HVO_2529 (probable oxidoreductase (short-chain dehydrogenase family)), Haloferax volcanii

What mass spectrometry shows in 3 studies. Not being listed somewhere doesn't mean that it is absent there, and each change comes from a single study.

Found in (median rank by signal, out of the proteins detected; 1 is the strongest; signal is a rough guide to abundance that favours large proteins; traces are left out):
• cultured cells [no. 830 of 2100 (2 studies, 670 to 980)]

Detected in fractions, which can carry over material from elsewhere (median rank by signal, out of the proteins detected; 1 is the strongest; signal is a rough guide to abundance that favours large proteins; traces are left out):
• cultured cells, soluble fraction [no. 350 of 2200 (1 study)]
• cultured cells, membranes [no. 630 of 2200 (1 study)]